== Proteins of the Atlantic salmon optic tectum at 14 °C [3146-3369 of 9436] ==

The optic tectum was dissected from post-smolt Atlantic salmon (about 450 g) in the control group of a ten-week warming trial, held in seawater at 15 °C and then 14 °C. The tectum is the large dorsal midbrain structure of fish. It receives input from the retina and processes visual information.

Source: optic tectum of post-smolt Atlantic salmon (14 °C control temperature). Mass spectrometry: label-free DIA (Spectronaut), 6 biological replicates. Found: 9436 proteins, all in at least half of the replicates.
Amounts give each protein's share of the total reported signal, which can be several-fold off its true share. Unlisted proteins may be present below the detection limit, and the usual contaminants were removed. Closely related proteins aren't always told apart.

LOC106571138 (Protein phosphatase 1 regulatory subunit 14B-like): 26 ppm; LOC106610627 (Ena/VASP-like protein isoform X1): 26 ppm; LOC106583697 (Cytochrome c oxidase assembly protein COX14 homolog isoform X1): 26 ppm; man2c1 (alpha-mannosidase): 26 ppm; LOC106606461 (cAMP-dependent protein kinase type I-beta regulatory subunit-like): 26 ppm; LOC106570326 (Large proline-rich protein BAG6): 26 ppm; LOC106568861 (1-acyl-sn-glycerol-3-phosphate acyltransferase): 26 ppm; LOC106602028 (Cdc42 effector protein 4-like): 26 ppm; LOC106580789 (Phosphatidylinositol transfer protein alpha isoform-like): 26 ppm; LOC106573487 (Ras-specific guanine nucleotide-releasing factor 1-like): 26 ppm; LOC106601304 (GTPase IMAP family member 2-like): 26 ppm; LOC106589632 (Collagen alpha-1(I) chain-like): 26 ppm, detected in 5 of 6; LOC106571274 (Unconventional myosin-VI): 26 ppm; kiaa1468 (LisH domain and HEAT repeat-containing protein KIAA1468 homolog isoform X1): 26 ppm; LOC106565755 (CaM kinase-like vesicle-associated protein): 26 ppm; slc30a9 (Proton-coupled zinc antiporter SLC30A9, mitochondrial): 26 ppm; snx7 (Sorting nexin-7 isoform X1): 26 ppm, detected in 5 of 6; neto2 (Neuropilin and tolloid-like protein 2): 26 ppm; LOC106582566 (ATP-dependent 6-phosphofructokinase): 26 ppm; ARPC3 (Actin-related protein 2/3 complex subunit 3): 26 ppm; LOC106604654 (Catenin delta-1-like isoform X1): 26 ppm; LOC106583206 (Ras-related protein Rab-7a-like isoform X1): 26 ppm; DCTN5 (Dynactin subunit 5): 25 ppm.
LOC106613631 (Ras-related protein Rab-3): 25 ppm; LOC106583792 (Plasma membrane calcium-transporting ATPase 2-like): 25 ppm; wars2 (tryptophan--tRNA ligase): 25 ppm; LOC106561324 (non-specific serine/threonine protein kinase): 25 ppm; LOC106582656 (Mitochondrial import receptor subunit TOM34-like): 25 ppm; prune (Protein prune homolog isoform X1): 25 ppm; LOC106579756 (3-ketoacyl-CoA thiolase B, peroxisomal-like): 25 ppm; LOC100380782 (Acyl-coenzyme A oxidase): 25 ppm; LOC106586230 (Neurabin-1-like isoform X1): 25 ppm; LOC106604222 (BTB/POZ domain-containing protein KCTD16-like): 25 ppm; LOC106609977 (F-box only protein 41-like isoform X1): 25 ppm; LOC106569582 (Succinate dehydrogenase cytochrome b560 subunit, mitochondrial): 25 ppm; LOC106560852 (Copine-2-like): 25 ppm; LOC106583188 (ubiquitinyl hydrolase 1): 25 ppm; LOC106571069 (Regulator of G-protein signaling 6-like): 25 ppm; LOC106572068 (Plexin A3 isoform X1): 25 ppm; LOC106600755 (Serine/threonine-protein kinase TAO2-like isoform X1): 25 ppm; LOC106564662 (BUB3-interacting and GLEBS motif-containing protein ZNF207-like isoform X1): 25 ppm; chordc1 (Cysteine and histidine-rich domain-containing protein 1 isoform X1): 25 ppm; LOC106586313 (UBX domain-containing protein 4-like isoform X1): 25 ppm; LOC106583180 (SLIT-ROBO Rho GTPase-activating protein 3 isoform X1): 25 ppm; LOC106604381 (Neutral alpha-glucosidase AB-like isoform X1): 25 ppm; LOC106561909 (Serine/threonine-protein kinase BRSK2-like isoform X1): 25 ppm.
LOC106602090 (Huntingtin-like): 25 ppm; pfdn5 (Prefoldin subunit 5 isoform X1): 25 ppm; LOC106574481 (Guanine nucleotide-binding protein subunit gamma): 25 ppm; YH09 (YHR209W): 25 ppm; LOC106561018 (Cytosolic 5'-nucleotidase 1A-like): 25 ppm; rps13 (40S ribosomal protein S13): 25 ppm; LOC106578137 (4F2 cell-surface antigen heavy chain-like isoform X1): 25 ppm; LOC106567580 (Glutamate receptor): 25 ppm; LOC106592473 (Serine/threonine-protein kinase DCLK2-like): 25 ppm; LOC106598624 (Galectin): 25 ppm; rab30 (Ras-related protein Rab-30): 25 ppm; LOC106589831 (Serine protease HTRA2, mitochondrial-like isoform X1): 25 ppm; LOC106611818 (Eukaryotic peptide chain release factor subunit 1): 25 ppm; LOC106602282 (inorganic diphosphatase): 25 ppm; LOC106587534 (Ras-related protein R-Ras2 isoform X1): 25 ppm; LOC106602291 (Bifunctional 3'-phosphoadenosine 5'-phosphosulfate synthase 1-like): 25 ppm; exoc7 (Exocyst complex component 7): 25 ppm; LOC106590274 (Microtubule-associated protein): 25 ppm; LOC106577937 (Solute carrier family 12 member 6-like isoform X1): 25 ppm; stam (Signal transducing adapter molecule 1): 25 ppm; LOC106605818 (Epsin-1-like): 25 ppm; LOC106592102 (WD repeat domain phosphoinositide-interacting protein 2): 25 ppm; LOC106592451 (Cytoplasmic dynein 1 intermediate chain 1-like isoform X1): 25 ppm.
LOC106580647 (Ubiquilin-4-like): 25 ppm; LOC106581268 (28S ribosomal protein S23, mitochondrial-like): 25 ppm; LOC106589159 (CUB and sushi domain-containing protein 2-like): 25 ppm; LOC106569753 (Far upstream element-binding protein 1-like isoform X1): 25 ppm; LOC106610994 (Charged multivesicular body protein 3): 25 ppm; LOC106579212 (Uncharacterized protein si:ch211-183d21.1): 25 ppm; LOC106597163 (Glutamate receptor-interacting protein 1-like): 25 ppm; LOC106563994 (Protein kinase C beta type-like): 25 ppm; LOC106592315 (Caskin-1-like): 25 ppm; LOC106563701 (Phosphofurin acidic cluster sorting protein 1-like): 25 ppm; get4 (Golgi to ER traffic protein 4 homolog): 25 ppm; LOC106561907 (Src substrate cortactin-like isoform X1): 25 ppm; PGRC1 (Membrane-associated progesterone receptor component 1): 25 ppm; nat9 (N-acetyltransferase 9): 25 ppm; LOC106565330 (protein-tyrosine-phosphatase): 25 ppm; LOC106601531 (Liprin-alpha-3-like): 25 ppm; LOC106567287 (Metabotropic glutamate receptor 4-like): 25 ppm; EI2BB (Translation initiation factor eIF-2B subunit beta): 25 ppm; LOC106565565 (Collagen alpha-1(VII) chain-like isoform X1): 25 ppm; LOC106602942 (Rab proteins geranylgeranyltransferase component A 2-like isoform X1): 25 ppm; LOC106562830 (SWI/SNF-related matrix-associated actin-dependent regulator of chromatin subfamily B member 1): 25 ppm; LOC106568645 (Fibrinogen C domain-containing protein 1-like isoform X1): 25 ppm; AMPL (Cytosol aminopeptidase): 25 ppm.
LOC106582842 (Protein argonaute-3): 25 ppm; LOC106576473 (Eukaryotic translation initiation factor 4 gamma 1-like): 25 ppm; LOC106581141 (CD166 antigen homolog A-like isoform X1): 25 ppm; LOC106573350 (CD44 antigen): 25 ppm; LOC106604623 (Signal recognition particle subunit SRP72): 25 ppm; LOC106574295 (Basic leucine zipper and W2 domain-containing protein 1-A-like): 25 ppm; LOC106603075 (Palmitoyltransferase): 25 ppm; fto (Alpha-ketoglutarate-dependent dioxygenase FTO): 25 ppm; LOC106573748 (Collagen alpha-1(XII) chain-like isoform X1): 25 ppm; LOC106568976 (Gelsolin-like): 25 ppm; LOC106562938 (MOB kinase activator 1B): 25 ppm; LOC106603450 (Rab GTPase-binding effector protein 1-like isoform X1): 25 ppm; LOC106608931 (Arrestin red cell isoform 1-like): 25 ppm; LOC106581334 (non-specific serine/threonine protein kinase): 25 ppm; LOC106594746 (Probable serine carboxypeptidase CPVL): 25 ppm; LOC106602769 (Programmed cell death protein 4): 25 ppm; LOC106589016 (MAP7 domain-containing protein 1-like isoform X1): 25 ppm; LOC106576218 (Enoyl-CoA hydratase domain-containing protein 3, mitochondrial-like isoform X1): 25 ppm; LOC106568444 (GTP:AMP phosphotransferase AK3, mitochondrial): 25 ppm; LOC106605545 (Xylose isomerase): 25 ppm; LOC106573004 (Isocitrate dehydrogenase): 25 ppm; LOC106561717 (Tyrosine-protein kinase): 25 ppm; ddx46 (RNA helicase): 25 ppm.
LOC106579535 (Armadillo repeat-containing protein 1): 25 ppm; LOC106560931 (SUMO-activating enzyme subunit 2): 25 ppm; RPE (Ribulose-phosphate 3-epimerase): 25 ppm; fam65a (Protein FAM65A isoform X2): 25 ppm; LOC106567975 (Active breakpoint cluster region-related protein-like isoform X1): 25 ppm; BROX (BRO1 domain-containing protein BROX): 25 ppm; LOC106579321 (Unconventional myosin-Id-like): 25 ppm; LOC106576024 (Regulator of nonsense transcripts 2-like isoform X1): 25 ppm; dcc (Netrin receptor DCC isoform X1): 24 ppm; TBCD (Tubulin-specific chaperone D): 24 ppm; fech (Ferrochelatase): 24 ppm; ptpmt1 (Phosphatidylglycerophosphatase and protein-tyrosine phosphatase 1 isoform X1): 24 ppm; LIPO (Lipocalin): 24 ppm; eif2b1 (Translation initiation factor eIF-2B subunit alpha): 24 ppm; nubp2 (Cytosolic Fe-S cluster assembly factor nubp2): 24 ppm; PEP19 (Brain-specific polypeptide PEP-19): 24 ppm; LOC106602516 (Ubiquitin-like modifier-activating enzyme 6): 24 ppm; LOC106586742 (Cytochrome c oxidase assembly factor 5): 24 ppm; LOC106564271 (Histone-arginine methyltransferase CARM1): 24 ppm; LOC106594337 (Solute carrier family 35 member G2-like isoform X1): 24 ppm; prxl2b (Prostamide/prostaglandin F synthase): 24 ppm; LOC106565107 (Prosaposin receptor GPR37L1-like isoform X1): 24 ppm; LOC106563484 (Guanine nucleotide-binding protein subunit gamma): 24 ppm.
LOC100380685 (Ectonucleotide pyrophosphatase/phosphodiesterase family member 2 isoform X1): 24 ppm; LOC106577539 (Neurexin-2-like isoform X2): 24 ppm; LOC106572805 (Copine-5-like): 24 ppm; LOC106576077 (Single-stranded DNA-binding protein, mitochondrial-like isoform X1): 24 ppm; LOC106570703 (KH domain-containing, RNA-binding, signal transduction-associated protein 1-like isoform X1): 24 ppm; LOC106586831 (Diacylglycerol kinase): 24 ppm; LOC106603692 (non-specific serine/threonine protein kinase): 24 ppm; LOC106574229 (Plakophilin-4-like isoform X1): 24 ppm; LOC106570075 (dolichyl-diphosphooligosaccharide--protein glycotransferase): 24 ppm; scrn3 (Secernin-3): 24 ppm; LOC106560288 (Plasminogen activator inhibitor 1 RNA-binding protein-like isoform X1): 24 ppm; LOC106564358 (Protein O-GlcNAcase-like): 24 ppm; LOC106561385 (Tetraspanin-9-like isoform X1): 24 ppm; LOC106566958 (Protein RER1): 24 ppm; LOC106567546 (CXADR-like membrane protein isoform X1): 24 ppm; LOC106607159 (Cold shock domain-containing protein C2-like): 24 ppm; LOC106606371 (EGF-like domain-containing protein): 24 ppm; LOC100380859 (Anion exchange protein): 24 ppm; tagln3 (Transgelin): 24 ppm; sfrs6 (Splicing factor, arginine/serine-rich 6 isoform X1): 24 ppm; LOC106607030 (Thioredoxin, mitochondrial-like isoform X1): 24 ppm; ASNS (Asparagine synthetase [glutamine-hydrolyzing]): 24 ppm; LOC106570530 (MAGUK p55 subfamily member 6-like isoform X1): 24 ppm.
DHRS4 (Dehydrogenase/reductase SDR family member 4): 24 ppm; RM43 (39S ribosomal protein L43, mitochondrial): 24 ppm; LOC106609111 (GRAM domain-containing protein 4-like isoform X1): 24 ppm; LOC106613767 (BTB/POZ domain-containing protein 2-like isoform X1): 24 ppm; LOC106596081 (Glutamate receptor 2-like): 24 ppm; LOC106611702 (Pre-mRNA-processing factor 19): 24 ppm; dr1 (Protein Dr1): 24 ppm, detected in 5 of 6; LOC106603518 (Clathrin heavy chain): 24 ppm; CSN8 (COP9 signalosome complex subunit 8): 24 ppm; LOC106608952 (Mannose-P-dolichol utilization defect 1 protein homolog): 24 ppm; LOC106572599 (SAP domain-containing ribonucleoprotein-like isoform X1): 24 ppm; rab1a (Ras-related protein Rab-1A isoform X1): 24 ppm; prpf39 (Pre-mRNA-processing factor 39 isoform X1): 24 ppm; ciapin1-B (Anamorsin-B): 24 ppm; LOC106572718 (Voltage-dependent L-type calcium channel subunit beta-1-like): 24 ppm; LOC106609209 (cAMP-dependent protein kinase type II-beta regulatory subunit-like): 24 ppm; LOC106579727 (Valine--tRNA ligase): 24 ppm; LOC106580341 (Ankyrin-1-like isoform X1): 24 ppm; LOC106582233 (Serine/arginine repetitive matrix protein 1-like): 24 ppm; lrrc4c (Leucine-rich repeat-containing protein 4C): 24 ppm; LOC106583321 (RNA-binding protein Musashi homolog 1-like isoform X1): 24 ppm; K1143 (K1143 protein): 24 ppm; LOC106584394 (Fibronectin type III and SPRY domain-containing protein 1 isoform X1): 24 ppm.
rpl18a (Large ribosomal subunit protein eL20): 24 ppm; MCM5 (DNA replication licensing factor MCM5): 24 ppm, detected in 4 of 6; LOC106613377 (EH domain-containing protein 2-like): 24 ppm; LOC106566415 (Copine-5-like): 24 ppm; LOC106589447 (Nucleoside diphosphate kinase): 24 ppm; PPM1K (Phosphatase 1K, mitochondrial): 24 ppm; pnpt1 (polyribonucleotide nucleotidyltransferase): 24 ppm; LOC106608292 (Transmembrane emp24 domain-containing protein 10-like): 24 ppm; LOC100136429 (Very low-density lipoprotein receptor isoform X1): 24 ppm; LOC106585293 (Vacuolar protein sorting-associated protein 33A-like): 24 ppm; LOC106572089 (Minor histocompatibility antigen H13-like isoform X1): 24 ppm; LOC106613533 (Galectin-3-binding protein A-like): 24 ppm; LOC106565894 (receptor protein-tyrosine kinase): 24 ppm; LOC106561757 (Sulfide:quinone oxidoreductase, mitochondrial-like isoform X1): 24 ppm; LOC106612717 (Leucine-rich repeat and fibronectin type III domain-containing protein 1-like protein isoform X1): 24 ppm; LOC100194731 (Amine oxidase): 24 ppm; CO7 (Complement component C7): 24 ppm, detected in 5 of 6; stim1 (Stromal interaction molecule 1 isoform X1): 24 ppm; napa (Alpha-soluble NSF attachment protein isoform X1): 24 ppm; LOC106580576 (U6 snRNA-associated Sm-like protein LSm1): 24 ppm; LOC106601544 (ER membrane protein complex subunit 10-like): 24 ppm; LOC106576812 (Transmembrane 9 superfamily member): 24 ppm; LOC106576618 (Peptide-methionine (R)-S-oxide reductase): 24 ppm.
zdhhc17 (Palmitoyltransferase): 24 ppm; LOC106613725 (Neurocan core protein-like): 24 ppm; atat1 (Alpha-tubulin N-acetyltransferase 1): 24 ppm; LOC106584035 (Tyrosine-protein phosphatase auxilin isoform X1): 24 ppm; LOC106583876 (Serine/threonine-protein kinase BRSK2-like isoform X1): 24 ppm; LOC106573185 (FYVE, RhoGEF and PH domain-containing protein 4-like isoform X1): 24 ppm; decr2 (Peroxisomal 2,4-dienoyl-CoA reductase [(3E)-enoyl-CoA-producing]): 24 ppm; LOC106603123 (Signal-induced proliferation-associated protein 1-like isoform X1): 24 ppm; TADBP (TAR DNA-binding protein 43): 24 ppm; LOC106600924 (Syntaxin-binding protein 2-like): 24 ppm; LOC106569905 (Ubiquitin carboxyl-terminal hydrolase): 24 ppm; aadat (Kynurenine/alpha-aminoadipate aminotransferase, mitochondrial): 24 ppm; SLIRP (SRA stem-loop-interacting RNA-binding protein, mitochondrial): 24 ppm; LOC106604545 (LIM and calponin homology domains-containing protein 1-like isoform X1): 24 ppm; LOC106568343 (Calcium/calmodulin-dependent protein kinase type IV-like): 24 ppm; LOC106589328 (Vesicle transport through interaction with t-SNAREs homolog 1A-like isoform X1): 24 ppm; LOC106575990 (L-serine ammonia-lyase): 24 ppm.